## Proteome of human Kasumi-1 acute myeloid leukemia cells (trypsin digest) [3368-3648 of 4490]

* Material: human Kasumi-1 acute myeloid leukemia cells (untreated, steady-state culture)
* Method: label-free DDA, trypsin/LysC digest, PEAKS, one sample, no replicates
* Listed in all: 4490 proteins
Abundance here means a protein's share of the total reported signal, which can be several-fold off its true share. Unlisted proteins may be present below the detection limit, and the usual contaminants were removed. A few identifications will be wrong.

UPF0711 protein C18orf21 (C18orf21) [Q32NC0]: 6.4 ppm; WD repeat and coiled-coil-containing protein (WDCP) [Q9H6R7]: 6.4 ppm; WD repeat-containing protein 47 (WDR47) [O94967]: 6.3 ppm; Calcium-regulated heat-stable protein 1 (CARHSP1) [Q9Y2V2]: 6.3 ppm; Activating transcription factor 7-interacting protein 1 (ATF7IP) [Q6VMQ6]: 6.3 ppm; Target of rapamycin complex subunit LST8 (MLST8) [Q9BVC4]: 6.3 ppm; DNA-directed RNA polymerase I subunit RPA12 (POLR1H) [Q9P1U0]: 6.3 ppm; Glucosamine-6-phosphate deaminase 2 (GNPDA2) [Q8TDQ7]: 6.3 ppm; RNA-binding protein RO60 (RO60) [P10155]: 6.3 ppm; Rab3 GTPase-activating protein catalytic subunit (RAB3GAP1) [Q15042]: 6.3 ppm; Coiled-coil domain-containing protein 14 (CCDC14) [Q49A88]: 6.3 ppm; DGAT1/2-independent enzyme synthesizing storage lipids (TMEM68) [Q96MH6]: 6.3 ppm; Glucose-6-phosphate exchanger SLC37A4 (SLC37A4) [O43826]: 6.3 ppm; Lysosome membrane protein 2 (SCARB2) [Q14108]: 6.2 ppm; m-AAA protease-interacting protein 1, mitochondrial (MAIP1) [Q8WWC4]: 6.2 ppm; Sulfhydryl oxidase 1 (QSOX1) [O00391]: 6.2 ppm; Progranulin (GRN) [P28799]: 6.2 ppm; Mitochondrial basic amino acids transporter (SLC25A29) [Q8N8R3]: 6.2 ppm.
Kunitz-type protease inhibitor 1 (SPINT1) [O43278]: 6.2 ppm; Calpain-2 catalytic subunit (CAPN2) [P17655]: 6.2 ppm; DNA topoisomerase 3-beta-1 (TOP3B) [O95985]: 6.2 ppm; WD repeat-containing protein 89 (WDR89) [Q96FK6]: 6.2 ppm; Chloride channel CLIC-like protein 1 (CLCC1) [Q96S66]: 6.2 ppm; Breakpoint cluster region protein (BCR) [P11274]: 6.2 ppm; Survival motor neuron protein (SMN1) [Q16637]: 6.2 ppm; RNA exonuclease 1 homolog (REXO1) [Q8N1G1]: 6.2 ppm; Angio-associated migratory cell protein (AAMP) [Q13685]: 6.1 ppm; Biogenesis of lysosome-related organelles complex 1 subunit 1 (BLOC1S1) [P78537]: 6.1 ppm; BPTF-associated chromatin complex component 1 (BACC1) [Q8IXM2]: 6.1 ppm; SH3KBP1-binding protein 1 (SHKBP1) [Q8TBC3]: 6.1 ppm; Zinc finger protein 384 (ZNF384) [Q8TF68]: 6.1 ppm; Proton-coupled zinc antiporter SLC30A5 (SLC30A5) [Q8TAD4]: 6.1 ppm; Deoxynucleotidyltransferase terminal-interacting protein 1 (DNTTIP1) [Q9H147]: 6.1 ppm; Lethal(3)malignant brain tumor-like protein 3 (L3MBTL3) [Q96JM7]: 6.1 ppm; Glycolipid transfer protein (GLTP) [Q9NZD2]: 6.1 ppm; E3 ubiquitin-protein ligase MSL2 (MSL2) [Q9HCI7]: 6.1 ppm.
Vacuolar protein sorting-associated protein 72 homolog (VPS72) [Q15906]: 6 ppm; Attractin (ATRN) [O75882]: 6 ppm; UDP-glucose 6-dehydrogenase (UGDH) [O60701]: 6 ppm; RNA polymerase II subunit A C-terminal domain phosphatase (CTDP1) [Q9Y5B0]: 6 ppm; Condensin-2 complex subunit D3 (NCAPD3) [P42695]: 6 ppm; X antigen family member 1 (XAGE1A) [Q9HD64]: 6 ppm; ICOS ligand (ICOSLG) [O75144]: 6 ppm; DNA polymerase subunit gamma-2 (POLG2) [Q9UHN1]: 6 ppm; Ubiquitin-conjugating enzyme E2 H (UBE2H) [P62256]: 6 ppm; Probable ATP-dependent RNA helicase DHX34 (DHX34) [Q14147]: 6 ppm; Cytochrome b5 type B (CYB5B) [O43169]: 6 ppm; Palmitoyltransferase ZDHHC3 (ZDHHC3) [Q9NYG2]: 6 ppm; Spindle assembly abnormal protein 6 homolog (SASS6) [Q6UVJ0]: 6 ppm; NGFI-A-binding protein 2 (NAB2) [Q15742]: 6 ppm; Centromere protein C (CENPC) [Q03188]: 6 ppm; Iroquois-class homeodomain protein IRX-5 (IRX5) [P78411]: 6 ppm; Transmembrane protein 201 (TMEM201) [Q5SNT2]: 6 ppm; Glutathione S-transferase Mu 1 (GSTM1) [P09488]: 6 ppm.
Zinc finger MIZ domain-containing protein 1 (ZMIZ1) [Q9ULJ6]: 5.9 ppm; Mothers against decapentaplegic homolog 4 (SMAD4) [Q13485]: 5.9 ppm; DNA repair protein RAD51 homolog 3 (RAD51C) [O43502]: 5.9 ppm; Mitochondrial genome maintenance exonuclease 1 (MGME1) [Q9BQP7]: 5.9 ppm; SCAN domain-containing protein 1 (SCAND1) [P57086]: 5.9 ppm; Interleukin enhancer-binding factor 3 (ILF3) [Q12906]: 5.9 ppm; ATP-binding cassette sub-family F member 3 (ABCF3) [Q9NUQ8]: 5.9 ppm; SWI/SNF complex subunit SMARCC2 (SMARCC2) [Q8TAQ2]: 5.9 ppm; Inositol-3-phosphate synthase 1 (ISYNA1) [Q9NPH2]: 5.9 ppm; Small EDRK-rich factor 2 (SERF2) [P84101]: 5.9 ppm; LETM1 domain-containing protein 1 (LETMD1) [Q6P1Q0]: 5.9 ppm; Mitochondrial thiamine pyrophosphate carrier (SLC25A19) [Q9HC21]: 5.9 ppm; Septin-8 (SEPTIN8) [Q92599]: 5.9 ppm; F-box/SPRY domain-containing protein 1 (FBXO45) [P0C2W1]: 5.9 ppm; Nonsense-mediated mRNA decay factor SMG8 (SMG8) [Q8ND04]: 5.8 ppm; tRNA-splicing endonuclease subunit Sen54 (TSEN54) [Q7Z6J9]: 5.8 ppm; Apoptosis regulator BAX (BAX) [Q07812]: 5.8 ppm; Little elongation complex subunit 2 (ICE2) [Q659A1]: 5.8 ppm.
Plasma membrane ascorbate-dependent reductase CYBRD1 (CYBRD1) [Q53TN4]: 5.8 ppm; Large ribosomal subunit protein mL46 (MRPL46) [Q9H2W6]: 5.8 ppm; SH3 domain-containing kinase-binding protein 1 (SH3KBP1) [Q96B97]: 5.8 ppm; sn-1-specific diacylglycerol lipase ABHD11 (ABHD11) [Q8NFV4]: 5.8 ppm; E3 ubiquitin-protein ligase RAD18 (RAD18) [Q9NS91]: 5.8 ppm; ELKS/Rab6-interacting/CAST family member 1 (ERC1) [Q8IUD2]: 5.8 ppm; Mediator of RNA polymerase II transcription subunit 16 (MED16) [Q9Y2X0]: 5.8 ppm; Centromere protein U (CENPU) [Q71F23]: 5.8 ppm; Phosphatase and actin regulator 2 (PHACTR2) [O75167]: 5.8 ppm; Ubiquitin carboxyl-terminal hydrolase 13 (USP13) [Q92995]: 5.8 ppm; Rho GTPase-activating protein 9 (ARHGAP9) [Q9BRR9]: 5.7 ppm; UPF0488 protein C8orf33 (C8orf33) [Q9H7E9]: 5.7 ppm; CDK5 regulatory subunit-associated protein 2 (CDK5RAP2) [Q96SN8]: 5.7 ppm; Striatin-interacting protein 1 (STRIP1) [Q5VSL9]: 5.7 ppm; Cytokine receptor common subunit gamma (IL2RG) [P31785]: 5.7 ppm; Rapamycin-insensitive companion of mTOR (RICTOR) [Q6R327]: 5.7 ppm; COX assembly mitochondrial protein 2 homolog (CMC2) [Q9NRP2]: 5.7 ppm; Small RNA 2'-O-methyltransferase (HENMT1) [Q5T8I9]: 5.7 ppm.
Tripartite motif-containing protein 44 (TRIM44) [Q96DX7]: 5.7 ppm; DNA-directed RNA polymerase III subunit RPC4 (POLR3D) [P05423]: 5.7 ppm; Tudor and KH domain-containing protein (TDRKH) [Q9Y2W6]: 5.7 ppm; Electron transfer flavoprotein-ubiquinone oxidoreductase, mitochondrial (ETFDH) [Q16134]: 5.7 ppm; NADH dehydrogenase [ubiquinone] 1 beta subcomplex subunit 7 (NDUFB7) [P17568]: 5.7 ppm; Dymeclin (DYM) [Q7RTS9]: 5.7 ppm; Desmoplakin (DSP) [P15924]: 5.7 ppm; Macoilin (MACO1) [Q8N5G2]: 5.7 ppm; Zinc finger ZZ-type and EF-hand domain-containing protein 1 (ZZEF1) [O43149]: 5.7 ppm; GRIP and coiled-coil domain-containing protein 2 (GCC2) [Q8IWJ2]: 5.7 ppm; Zinc fingers and homeoboxes protein 1 (ZHX1) [Q9UKY1]: 5.7 ppm; Nuclear prelamin A recognition factor (NARF) [Q9UHQ1]: 5.6 ppm; AMP deaminase 3 (AMPD3) [Q01432]: 5.6 ppm; Interleukin-1 receptor-associated kinase 1 (IRAK1) [P51617]: 5.6 ppm; Regulator of microtubule dynamics protein 1 (RMDN1) [Q96DB5]: 5.6 ppm; Nicotinate-nucleotide pyrophosphorylase [carboxylating] (QPRT) [Q15274]: 5.6 ppm; E3 ubiquitin-protein ligase ZFP91 (ZFP91) [Q96JP5]: 5.6 ppm; Translation initiation factor eIF2B subunit delta (EIF2B4) [Q9UI10]: 5.6 ppm.
Nucleolar complex protein 4 homolog (NOC4L) [Q9BVI4]: 5.6 ppm; Ribosome production factor 1 (RPF1) [Q9H9Y2]: 5.6 ppm; Discoidin, CUB and LCCL domain-containing protein 2 (DCBLD2) [Q96PD2]: 5.6 ppm; 2-methoxy-6-polyprenyl-1,4-benzoquinol methylase, mitochondrial (COQ5) [Q5HYK3]: 5.6 ppm; Tuberin (TSC2) [P49815]: 5.5 ppm; Metaxin-2 (MTX2) [O75431]: 5.5 ppm; Flotillin-2 (FLOT2) [Q14254]: 5.5 ppm; Probable ATP-dependent RNA helicase DHX35 (DHX35) [Q9H5Z1]: 5.5 ppm; tRNA wybutosine-synthesizing protein 3 homolog (TYW3) [Q6IPR3]: 5.5 ppm; Dehydrogenase/reductase SDR family member 7B (DHRS7B) [Q6IAN0]: 5.5 ppm; S-adenosylhomocysteine hydrolase-like protein 1 (AHCYL1) [O43865]: 5.5 ppm; Acyl-CoA-binding domain-containing protein 5 (ACBD5) [Q5T8D3]: 5.5 ppm; Alanyl-tRNA editing protein Aarsd1 (AARSD1) [Q9BTE6]: 5.5 ppm; Inhibitor of Bruton tyrosine kinase (IBTK) [Q9P2D0]: 5.5 ppm; Neurogenic locus notch homolog protein 1 (NOTCH1) [P46531]: 5.5 ppm; RAS protein activator like-3 (RASAL3) [Q86YV0]: 5.5 ppm; UAP56-interacting factor (FYTTD1) [Q96QD9]: 5.5 ppm; Rab GTPase-binding effector protein 2 (RABEP2) [Q9H5N1]: 5.5 ppm.
Ras-related protein Rab-7L1 (RAB29) [O14966]: 5.5 ppm; Tumor necrosis factor receptor type 1-associated DEATH domain protein (TRADD) [Q15628]: 5.4 ppm; Centrin-2 (CETN2) [P41208]: 5.4 ppm; ATP-dependent RNA helicase DDX54 (DDX54) [Q8TDD1]: 5.4 ppm; Inactive C-alpha-formylglycine-generating enzyme 2 (SUMF2) [Q8NBJ7]: 5.4 ppm; SRSF protein kinase 2 (SRPK2) [P78362]: 5.4 ppm; Selenoprotein H (SELENOH) [Q8IZQ5]: 5.4 ppm; Succinate dehydrogenase assembly factor 4, mitochondrial (SDHAF4) [Q5VUM1]: 5.4 ppm; Transcription elongation factor A protein-like 4 (TCEAL4) [Q96EI5]: 5.4 ppm; Signal peptidase complex subunit 1 (SPCS1) [Q9Y6A9]: 5.4 ppm; CXXC-type zinc finger protein 1 (CXXC1) [Q9P0U4]: 5.4 ppm; RAF proto-oncogene serine/threonine-protein kinase (RAF1) [P04049]: 5.4 ppm; CCAAT/enhancer-binding protein epsilon (CEBPE) [Q15744]: 5.4 ppm; Galactosylgalactosylxylosylprotein 3-beta-glucuronosyltransferase 3 (B3GAT3) [O94766]: 5.4 ppm; Histone-lysine N-methyltransferase SUV39H1 (SUV39H1) [O43463]: 5.4 ppm; Ran-binding protein 10 (RANBP10) [Q6VN20]: 5.4 ppm; Formin-binding protein 4 (FNBP4) [Q8N3X1]: 5.4 ppm; Spastin (SPAST) [Q9UBP0]: 5.4 ppm.
CMRF35-like molecule 8 (CD300A) [Q9UGN4]: 5.4 ppm; SH2/SH3 adapter protein NCK1 (NCK1) [P16333]: 5.4 ppm; NFATC2-interacting protein (NFATC2IP) [Q8NCF5]: 5.4 ppm; GPI-anchor transamidase (PIGK) [Q92643]: 5.4 ppm; RNA polymerase-associated protein LEO1 (LEO1) [Q8WVC0]: 5.4 ppm; Large ribosomal subunit protein eL42 (RPL36A) [P83881]: 5.4 ppm; Inositol polyphosphate 5-phosphatase OCRL (OCRL) [Q01968]: 5.3 ppm; Phosphatidylinositol-3,5-bisphosphate 3-phosphatase MTMR14 (MTMR14) [Q8NCE2]: 5.3 ppm; Thioredoxin-like protein 4A (TXNL4A) [P83876]: 5.3 ppm; Solute carrier family 26 member 6 (SLC26A6) [Q9BXS9]: 5.3 ppm; TCF3 fusion partner (TFPT) [P0C1Z6]: 5.3 ppm; Equilibrative nucleobase transporter 1 (SLC43A3) [Q8NBI5]: 5.3 ppm; MBT domain-containing protein 1 (MBTD1) [Q05BQ5]: 5.3 ppm; E3 SUMO-protein ligase NSE2 (NSMCE2) [Q96MF7]: 5.3 ppm; DCN1-like protein 5 (DCUN1D5) [Q9BTE7]: 5.3 ppm; Uncharacterized protein KIAA2013 (KIAA2013) [Q8IYS2]: 5.3 ppm; Derlin-1 (DERL1) [Q9BUN8]: 5.3 ppm; FUN14 domain-containing protein 2 (FUNDC2) [Q9BWH2]: 5.3 ppm.
Signal peptide peptidase-like 2A (SPPL2A) [Q8TCT8]: 5.2 ppm; Fatty acyl-CoA reductase 2 (FAR2) [Q96K12]: 5.2 ppm; Ubiquitin-conjugating enzyme E2 E2 (UBE2E2) [Q96LR5]: 5.2 ppm; Zinc finger HIT domain-containing protein 2 (ZNHIT2) [Q9UHR6]: 5.2 ppm; Centromere-associated protein E (CENPE) [Q02224]: 5.2 ppm; Death domain-associated protein 6 (DAXX) [Q9UER7]: 5.2 ppm; Mitochondrial import inner membrane translocase subunit TIM14 (DNAJC19) [Q96DA6]: 5.2 ppm; Nucleotide exchange factor SIL1 (SIL1) [Q9H173]: 5.2 ppm; Coiled-coil domain-containing protein 93 (CCDC93) [Q567U6]: 5.2 ppm; G patch domain-containing protein 4 (GPATCH4) [Q5T3I0]: 5.2 ppm; 3-hydroxyanthranilate 3,4-dioxygenase (HAAO) [P46952]: 5.2 ppm; GPALPP motifs-containing protein 1 (GPALPP1) [Q8IXQ4]: 5.2 ppm; DENN domain-containing protein 3 (DENND3) [A2RUS2]: 5.2 ppm; Endonuclease/exonuclease/phosphatase family domain-containing protein 1 (EEPD1) [Q7L9B9]: 5.2 ppm; Cyclin-L2 (CCNL2) [Q96S94]: 5.2 ppm; Transmembrane channel-like protein 8 (TMC8) [Q8IU68]: 5.1 ppm; Lysine-specific demethylase 9 (RSBN1) [Q5VWQ0]: 5.1 ppm; Oxaloacetate tautomerase FAHD1, mitochondrial (FAHD1) [Q6P587]: 5.1 ppm.
Protein lin-54 homolog (LIN54) [Q6MZP7]: 5.1 ppm; Histone RNA hairpin-binding protein (SLBP) [Q14493]: 5.1 ppm; Protein KTI12 homolog (KTI12) [Q96EK9]: 5.1 ppm; Tyrosine-protein kinase JAK1 (JAK1) [P23458]: 5.1 ppm; Transmembrane emp24 domain-containing protein 1 (TMED1) [Q13445]: 5.1 ppm; Protein FAM118B (FAM118B) [Q9BPY3]: 5.1 ppm; Ribonuclease P protein subunit p40 (RPP40) [O75818]: 5.1 ppm; NAD(P)H oxidoreductase RTN4IP1, mitochondrial (RTN4IP1) [Q8WWV3]: 5.1 ppm; Bifunctional 3'-5' exonuclease/ATP-dependent helicase WRN (WRN) [Q14191]: 5.1 ppm; Retinitis pigmentosa 9 protein (RP9) [Q8TA86]: 5.1 ppm; MRG/MORF4L-binding protein (MRGBP) [Q9NV56]: 5.1 ppm; Sorting nexin-11 (SNX11) [Q9Y5W9]: 5.1 ppm; RAB11-binding protein RELCH (RELCH) [Q9P260]: 5.1 ppm; Coiled-coil domain-containing protein 97 (CCDC97) [Q96F63]: 5.1 ppm; NEDD8 ultimate buster 1 (NUB1) [Q9Y5A7]: 5.1 ppm; Protein PRRC1 (PRRC1) [Q96M27]: 5.1 ppm; Pannexin-1 (PANX1) [Q96RD7]: 5.1 ppm; N-alpha-acetyltransferase 16, NatA auxiliary subunit (NAA16) [Q6N069]: 5.1 ppm.
PDZ and LIM domain protein 5 (PDLIM5) [Q96HC4]: 5.1 ppm; Exportin-6 (XPO6) [Q96QU8]: 5.1 ppm; Regulator of G-protein signaling 18 (RGS18) [Q9NS28]: 5.1 ppm; Mannose-1-phosphate guanylyltransferase regulatory subunit alpha (GMPPA) [Q96IJ6]: 5 ppm; Glutamine amidotransferase-like class 1 domain-containing protein 1 (GATD1) [Q8NB37]: 5 ppm; Chronophin (PDXP) [Q96GD0]: 5 ppm; Alpha-ketoglutarate-dependent dioxygenase alkB homolog 4 (ALKBH4) [Q9NXW9]: 5 ppm; Eukaryotic peptide chain release factor GTP-binding subunit ERF3B (GSPT2) [Q8IYD1]: 5 ppm; Gigaxonin (GAN) [Q9H2C0]: 5 ppm; SR-related and CTD-associated factor 8 (SCAF8) [Q9UPN6]: 5 ppm; Intraflagellar transport protein 20 homolog (IFT20) [Q8IY31]: 5 ppm; CDKN2AIP N-terminal-like protein (CDKN2AIPNL) [Q96HQ2]: 5 ppm; NADPH-dependent 3-demethoxyubiquinone 3-hydroxylase, mitochondrial (COQ7) [Q99807]: 5 ppm; Extended synaptotagmin-1 (ESYT1) [Q9BSJ8]: 5 ppm; Leukocyte surface antigen CD53 (CD53) [P19397]: 5 ppm; Integrin alpha-V (ITGAV) [P06756]: 5 ppm; NADH dehydrogenase [ubiquinone] 1 alpha subcomplex subunit 7 (NDUFA7) [O95182]: 5 ppm; Disks large-associated protein 5 (DLGAP5) [Q15398]: 5 ppm.
EKC/KEOPS complex subunit LAGE3 (LAGE3) [Q14657]: 5 ppm; Thioredoxin-related transmembrane protein 4 (TMX4) [Q9H1E5]: 5 ppm; Carboxypeptidase D (CPD) [O75976]: 4.9 ppm; DNA-binding protein RFX7 (RFX7) [Q2KHR2]: 4.9 ppm; Mucosa-associated lymphoid tissue lymphoma translocation protein 1 (MALT1) [Q9UDY8]: 4.9 ppm; BRCA1-A complex subunit RAP80 (UIMC1) [Q96RL1]: 4.9 ppm; Pre-B-cell leukemia transcription factor 2 (PBX2) [P40425]: 4.9 ppm; BRISC and BRCA1-A complex member 2 (BABAM2) [Q9NXR7]: 4.9 ppm; Kinesin-like protein KIF20A (KIF20A) [O95235]: 4.9 ppm; Sideroflexin-3 (SFXN3) [Q9BWM7]: 4.9 ppm; Guanine nucleotide-binding protein G(i) subunit alpha-3 (GNAI3) [P08754]: 4.9 ppm; Arginine/serine-rich coiled-coil protein 2 (RSRC2) [Q7L4I2]: 4.9 ppm; Alpha-ketoglutarate-dependent dioxygenase FTO (FTO) [Q9C0B1]: 4.9 ppm; Fermitin family homolog 1 (FERMT1) [Q9BQL6]: 4.9 ppm; AN1-type zinc finger protein 1 (ZFAND1) [Q8TCF1]: 4.9 ppm; Cystathionine gamma-lyase (CTH) [P32929]: 4.9 ppm; Zinc finger and BTB domain-containing protein 11 (ZBTB11) [O95625]: 4.9 ppm; Large ribosomal subunit protein mL50 (MRPL50) [Q8N5N7]: 4.9 ppm.
Mitochondrial fission process protein 1 (MTFP1) [Q9UDX5]: 4.9 ppm; Katanin p60 ATPase-containing subunit A1 (KATNA1) [O75449]: 4.9 ppm; Kelch domain-containing protein 4 (KLHDC4) [Q8TBB5]: 4.9 ppm; Transmembrane protein 192 (TMEM192) [Q8IY95]: 4.9 ppm; Torsin-1B (TOR1B) [O14657]: 4.9 ppm; Glycerol-3-phosphate acyltransferase 4 (GPAT4) [Q86UL3]: 4.9 ppm; Protein transport protein Sec24D (SEC24D) [O94855]: 4.8 ppm; Ceramide synthase 4 (CERS4) [Q9HA82]: 4.8 ppm; FAST kinase domain-containing protein 3, mitochondrial (FASTKD3) [Q14CZ7]: 4.8 ppm; Bridge-like lipid transfer protein family member 2 (BLTP2) [Q14667]: 4.8 ppm; TLE family member 5 (TLE5) [Q08117]: 4.8 ppm; Cyclin-dependent kinases regulatory subunit 2 (CKS2) [P33552]: 4.8 ppm; ER membrane protein complex subunit 6 (EMC6) [Q9BV81]: 4.8 ppm; Protein SDA1 homolog (SDAD1) [Q9NVU7]: 4.8 ppm; Vacuolar protein sorting-associated protein 41 homolog (VPS41) [P49754]: 4.8 ppm; GDP-Man:Man(3)GlcNAc(2)-PP-Dol alpha-1,2-mannosyltransferase (ALG11) [Q2TAA5]: 4.8 ppm; Death domain-containing protein CRADD (CRADD) [P78560]: 4.8 ppm; Complex I assembly factor TMEM126B, mitochondrial (TMEM126B) [Q8IUX1]: 4.8 ppm.
Disintegrin and metalloproteinase domain-containing protein 15 (ADAM15) [Q13444]: 4.8 ppm; Conserved oligomeric Golgi complex subunit 8 (COG8) [Q96MW5]: 4.7 ppm; Tumor necrosis factor receptor superfamily member 3 (LTBR) [P36941]: 4.7 ppm; Heterogeneous nuclear ribonucleoprotein D-like (HNRNPDL) [O14979]: 4.7 ppm; Prenylcysteine oxidase 1-like (PCYOX1L) [Q8NBM8]: 4.7 ppm; DDB1- and CUL4-associated factor 8 (DCAF8) [Q5TAQ9]: 4.7 ppm; Cytoplasmic dynein 1 light intermediate chain 2 (DYNC1LI2) [O43237]: 4.7 ppm; EKC/KEOPS complex subunit GON7 (GON7) [Q9BXV9]: 4.7 ppm; Nucleoporin Nup37 (NUP37) [Q8NFH4]: 4.7 ppm; Dual specificity tyrosine-phosphorylation-regulated kinase 1A (DYRK1A) [Q13627]: 4.7 ppm; Serine protease HTRA2, mitochondrial (HTRA2) [O43464]: 4.7 ppm; Beclin-1 (BECN1) [Q14457]: 4.7 ppm; Cyclin-dependent kinase 13 (CDK13) [Q14004]: 4.7 ppm; Sperm-associated antigen 7 (SPAG7) [O75391]: 4.7 ppm; 7-dehydrocholesterol reductase (DHCR7) [Q9UBM7]: 4.7 ppm; Serine/threonine-protein kinase VRK3 (VRK3) [Q8IV63]: 4.7 ppm; Quinone oxidoreductase (CRYZ) [Q08257]: 4.6 ppm; ETS domain-containing protein Elk-1 (ELK1) [P19419]: 4.6 ppm.
Acetyl-coenzyme A synthetase, cytoplasmic (ACSS2) [Q9NR19]: 4.6 ppm; Ran-binding protein 9 (RANBP9) [Q96S59]: 4.6 ppm; Protein DENND6A (DENND6A) [Q8IWF6]: 4.6 ppm; Acyl-CoA-binding domain-containing protein 6 (ACBD6) [Q9BR61]: 4.6 ppm; BRISC and BRCA1-A complex member 1 (BABAM1) [Q9NWV8]: 4.6 ppm; Coiled-coil domain-containing protein 9 (CCDC9) [Q9Y3X0]: 4.6 ppm; Caspase recruitment domain-containing protein 19 (CARD19) [Q96LW7]: 4.6 ppm; Zinc finger protein 644 (ZNF644) [Q9H582]: 4.6 ppm; RNA-binding protein 7 (RBM7) [Q9Y580]: 4.6 ppm; Protein Jade-3 (JADE3) [Q92613]: 4.6 ppm; Sedoheptulokinase (SHPK) [Q9UHJ6]: 4.6 ppm.